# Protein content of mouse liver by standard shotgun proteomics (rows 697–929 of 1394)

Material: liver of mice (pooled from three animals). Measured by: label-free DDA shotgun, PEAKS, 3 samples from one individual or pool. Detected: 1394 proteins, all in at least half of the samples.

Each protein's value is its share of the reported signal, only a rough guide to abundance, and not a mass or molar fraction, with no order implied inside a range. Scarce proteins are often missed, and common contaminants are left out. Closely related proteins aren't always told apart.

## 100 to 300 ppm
gene	name
A1cf	APOBEC1 complementation factor
Abhd11	sn-1-specific diacylglycerol lipase ABHD11
Acbd5	Acyl-CoA-binding domain-containing protein 5
Acot12	Acetyl-coenzyme A thioesterase
Actr2	Actin-related protein 2
Anxa4	Annexin
Apool	MICOS complex subunit Mic27
Arpc1b	Actin-related protein 2/3 complex subunit
Atp1b1	Sodium/potassium-transporting ATPase subunit beta-1
Ces3a	Carboxylesterase 3A
Chchd3	MICOS complex subunit Mic19
Cmpk1	UMP-CMP kinase
Cpt1a	Carnitine O-palmitoyltransferase 1, liver isoform
Cstb	Cystatin-B
Cyp17a1	Steroid 17-alpha-hydroxylase/17,20 lyase
Cyp2d22	Cytochrome P450
Cyp3a44	Cytochrome P450 3A
Ddc	Aromatic-L-amino-acid decarboxylase
Ddx3y	ATP-dependent RNA helicase DDX3Y
Dpyd	Dihydropyrimidine dehydrogenase [NADP(+)]
Ebp	3-beta-hydroxysteroid-Delta(8),Delta(7)-isomerase
Eppk1	Epiplakin
Fbl	rRNA 2'-O-methyltransferase fibrillarin
Gjb1	Gap junction beta-1 protein
Gpd2	Glycerol-3-phosphate dehydrogenase
Gpt2	Alanine aminotransferase 2
Gstm3	Glutathione S-transferase Mu 3
Hsd3b3	3 beta-hydroxysteroid dehydrogenase/Delta 5-->4-isomerase type 3
Kmo	Kynurenine 3-monooxygenase
Matr3	Matrin-3
Mogs	Mannosyl-oligosaccharide glucosidase
Mpc2	Mitochondrial pyruvate carrier 2
Mtdh	Protein LYRIC
Mtpn	Myotrophin
Mvp	Major vault protein
Myl3	Myosin light chain 3
Naxd	ATP-dependent (S)-NAD(P)H-hydrate dehydratase
Ndufb9	NADH dehydrogenase [ubiquinone] 1 beta subcomplex subunit 9
Nipsnap3b	Protein NipSnap homolog 3B
Nucb1	Nucleobindin-1
Pck1	Phosphoenolpyruvate carboxykinase, cytosolic [GTP]
Pkm	Pyruvate kinase PKM
Plpbp	Pyridoxal phosphate homeostasis protein
Pon3	Serum paraoxonase/lactonase 3
Psmd3	26S proteasome non-ATPase regulatory subunit 3
Rpl7a	Large ribosomal subunit protein eL8
Rps21	Small ribosomal subunit protein eS21
Rps28	Small ribosomal subunit protein eS28
Scly	Selenocysteine lyase
Scrn2	Secernin-2
Slc22a26	Solute carrier family 22 (organic cation transporter), member 26
Slc25a11	Mitochondrial 2-oxoglutarate/malate carrier protein
Slc4a1	Band 3 anion transport protein
Spr	Sepiapterin reductase
Tomm70	Mitochondrial import receptor subunit TOM70
Tpp1	Tripeptidyl-peptidase 1
Ttc36	Tetratricopeptide repeat protein 36
Tubb5	Tubulin beta-5 chain
Ube2l3	Ubiquitin-conjugating enzyme E2 L3
Ugdh	UDP-glucose 6-dehydrogenase
Ugt1a9	UDP-glucuronosyltransferase 1A9
Uso1	General vesicular transport factor p115
Vcl	Vinculin
Ybx3	Y-box-binding protein 3

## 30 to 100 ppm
symbol	description
Aacs	Acetoacetyl-CoA synthetase
Acacb	Acetyl-CoA carboxylase 2
Acad9	Complex I assembly factor ACAD9, mitochondrial
Acat2	Acetyl-CoA acetyltransferase, cytosolic
Acot1	Acyl-coenzyme A thioesterase 1
Acsm5	Acyl-coenzyme A synthetase ACSM5, mitochondrial
Acy1	N-acyl-aliphatic-L-amino acid amidohydrolase
Adhfe1	Hydroxyacid-oxoacid transhydrogenase, mitochondrial
Akr1b1	Aldo-keto reductase family 1 member B1
Akr1c12	Aldo-keto reductase a
Aldh16a1	Aldehyde dehydrogenase family 16 member A1
Amt	Aminomethyltransferase, mitochondrial
Aox3	Aldehyde oxidase 3
Ap2a2	AP-2 complex subunit alpha-2
Arf5	ADP-ribosylation factor 5
Arf6	ADP-ribosylation factor 6
Atad3a	ATPase family AAA domain-containing protein 3A
Atp2a2	Sarcoplasmic/endoplasmic reticulum calcium ATPase 2
Bpnt1	3'(2'),5'-bisphosphate nucleotidase 1
Cbr4	3-oxoacyl-[acyl-carrier-protein] reductase
Ccdc47	PAT complex subunit CCDC47
Cdc42	Cell division control protein 42 homolog
Cdv3	Carnitine deficiency-associated gene expressed in ventricle 3
Ces1c	Carboxylesterase 1C
Ces2c	Acylcarnitine hydrolase
Cfl2	Cofilin-2
Clint1	Clathrin interactor 1
Cluh	Clustered mitochondria protein homolog
Clybl	Citramalyl-CoA lyase, mitochondrial
Cndp2	Cytosolic non-specific dipeptidase
Cnpy2	Protein canopy homolog 2
Copb2	Coatomer subunit beta'
Cope	Coatomer subunit epsilon
Copg1	Coatomer subunit gamma-1
Ctnna1	Catenin alpha-1
Ctsa	Carboxypeptidase
Cyp2c23	Cytochrome P450 2C44
Dcxr	L-xylulose reductase
Ddost	Dolichyl-diphosphooligosaccharide--protein glycosyltransferase 48 kDa subunit
Ddx1	ATP-dependent RNA helicase DDX1
Dhx9	ATP-dependent RNA helicase A
Dlst	Dihydrolipoyllysine-residue succinyltransferase component of 2-oxoglutarate dehydrogenase complex, mitochondrial
Dnajc3	DnaJ homolog subfamily C member 3
Dpysl2	Dihydropyrimidinase-related protein 2
Dync1h1	Cytoplasmic dynein 1 heavy chain 1
Dynll2	Dynein light chain 2, cytoplasmic
Eci2	Enoyl-CoA delta isomerase 2
Eif2s3y	Eukaryotic translation initiation factor 2 subunit 3, Y-linked
Eif3b	Eukaryotic translation initiation factor 3 subunit B
Eif3f	Eukaryotic translation initiation factor 3 subunit F
Eif3h	Eukaryotic translation initiation factor 3 subunit H
Eif3l	Eukaryotic translation initiation factor 3 subunit L
Eif4b	Eukaryotic translation initiation factor 4B
Emc1	ER membrane protein complex subunit 1
Eno3	Beta-enolase
Erap1	Endoplasmic reticulum aminopeptidase 1
Fads2	Acyl-CoA 6-desaturase
Fahd1	Oxaloacetate tautomerase FAHD1, mitochondrial
Fam136a	Protein FAM136A
Farsa	Phenylalanine--tRNA ligase alpha subunit
Fga	Fibrinogen alpha chain
Fn1	Fibronectin
Glod4	Glyoxalase domain-containing protein 4
Gne	Bifunctional UDP-N-acetylglucosamine 2-epimerase/N-acetylmannosamine kinase
Gsn	Gelsolin
Gstm7	Glutathione S-transferase
H1-4	Histone H1.4
H2-K1	Histocompatibility 2, K1, K region
Hacd3	Very-long-chain (3R)-3-hydroxyacyl-CoA dehydratase 3
Hdgf	Heparin binding growth factor
Hnrnpa1	Heterogeneous nuclear ribonucleoprotein A1
Hnrnpab	Heterogeneous nuclear ribonucleoprotein A/B
Hnrnpd	Heterogeneous nuclear ribonucleoprotein D
Hnrnpf	Heterogeneous nuclear ribonucleoprotein F
Hsd17b11	Estradiol 17-beta-dehydrogenase 11
Hsd17b6	17-beta-hydroxysteroid dehydrogenase type 6
Hsd17b8	(3R)-3-hydroxyacyl-CoA dehydrogenase
Hsd3b7	3 beta-hydroxysteroid dehydrogenase type 7
Hspe1-rs1	10 kDa heat shock protein, mitochondrial
Iah1	Isoamyl acetate-hydrolyzing esterase 1 homolog
Ide	Insulin-degrading enzyme
Idh3a	Isocitrate dehydrogenase [NAD] subunit alpha, mitochondrial
Idh3b	Isocitrate dehydrogenase
Iyd	Iodotyrosine deiodinase 1
Kgd4	Alpha-ketoglutarate dehydrogenase component 4
Kif13b	Kinesin family member 13B
Kpnb1	Importin subunit beta-1
Kyat1	Kynurenine aminotransferase 1
Lcp1	Plastin-2
Ldhd	Probable D-lactate dehydrogenase, mitochondrial
Lgals1	Galectin-1
Lmnb1	Lamin-B1
Lrp1	Prolow-density lipoprotein receptor-related protein 1
Lrpap1	Alpha-2-macroglobulin receptor-associated protein
Lypla1	Acyl-protein thioesterase 1
Man2b1	Lysosomal alpha-mannosidase
Mettl26	Methyltransferase-like 26
Mlec	Malectin
Mrps34	Small ribosomal subunit protein mS34
Msn	Moesin
Mtx2	Metaxin-2
Mup7	Major urinary protein 7
Mybpc1	Myosin-binding protein C, slow-type
Myh10	Myosin-10
Myh7	Myosin-7
Ndufa6	NADH dehydrogenase [ubiquinone] 1 alpha subcomplex subunit 6
Ndufc2	NADH dehydrogenase [ubiquinone] 1 subunit C2
Ndufs5	NADH dehydrogenase [ubiquinone] iron-sulfur protein 5
Ndufv2	NADH dehydrogenase [ubiquinone] flavoprotein 2, mitochondrial
Nono	Non-POU domain-containing octamer-binding protein
Nudt19	Acyl-coenzyme A diphosphatase NUDT19
Otub1	Ubiquitin thioesterase OTUB1
Pdhb	Pyruvate dehydrogenase E1 component subunit beta, mitochondrial
Pdlim1	PDZ and LIM domain protein 1
Pgd	6-phosphogluconate dehydrogenase, decarboxylating
Pgls	6-phosphogluconolactonase
Pitrm1	Presequence protease, mitochondrial
Poldip2	Polymerase delta-interacting protein 2
Pon1	Serum paraoxonase/arylesterase 1
Psma2	Proteasome subunit alpha type-2
Psma5	Proteasome subunit alpha type-5
Psmb4	Proteasome subunit beta type-4
Psmb5	Proteasome subunit beta type-5
Psmc3	26S proteasome regulatory subunit 6A
Psmc4	26S proteasome regulatory subunit 6B
Psmc6	26S proteasome regulatory subunit 10B
Psmd11	26S proteasome non-ATPase regulatory subunit 11
Q5EBG8	Uncharacterized protein C1orf50 homolog
Rab1b	Ras-related protein Rab-1B
Rab7a	Ras-related protein Rab-7a
Rac2	Ras-related C3 botulinum toxin substrate 2
Rbm14	RNA-binding protein 14
Rdh11	Retinol dehydrogenase 11
Rhoa	Transforming protein RhoA
Rnh1	Ribonuclease inhibitor
Rpl10	Large ribosomal subunit protein uL16
Rpl17	Large ribosomal subunit protein uL22
Rpl30	Large ribosomal subunit protein eL30
Rpl7	Large ribosomal subunit protein uL30
Rps18	Small ribosomal subunit protein uS13
Rps2	Small ribosomal subunit protein uS5
Rps27a	Ubiquitin-ribosomal protein eS31 fusion protein
Rps9	Small ribosomal subunit protein uS4
S100a10	Protein S100-A10
Samm50	Sorting and assembly machinery component 50 homolog
Sars1	Serine--tRNA ligase, cytoplasmic
Scd1	Acyl-CoA desaturase 1
Sdhc	Succinate dehydrogenase cytochrome b560 subunit, mitochondrial
Septin7	Septin-7
Serpina1b	Alpha-1-antitrypsin 1-2
Serpina3k	Serine (or cysteine) peptidase inhibitor, clade A, member 3K
Serpina3m	Serine protease inhibitor A3M
Shpk	Sedoheptulokinase
Slc22a27	Solute carrier family 22 member 27
Slc25a10	Mitochondrial dicarboxylate carrier
Slc39a7	Zinc transporter SLC39A7
Slco1b2	Solute carrier organic anion transporter family member
Snhg4	Matrin-3
Srsf7	Serine/arginine-rich splicing factor 7
Thrap3	Thyroid hormone receptor-associated protein 3
Tnni2	Troponin I, fast skeletal muscle
Txn2	Thioredoxin, mitochondrial
Txndc5	Thioredoxin domain-containing protein 5
Txnrd1	Thioredoxin reductase 1, cytoplasmic
Uba1y	Ubiquitin-like modifier-activating enzyme 1 Y
Ubc	Polyubiquitin-C
Uggt1	UDP-glucose:glycoprotein glucosyltransferase 1
Ugt1a6	UDP-glucuronosyltransferase 1A6
Vapb	Vesicle-associated membrane protein, associated protein B and C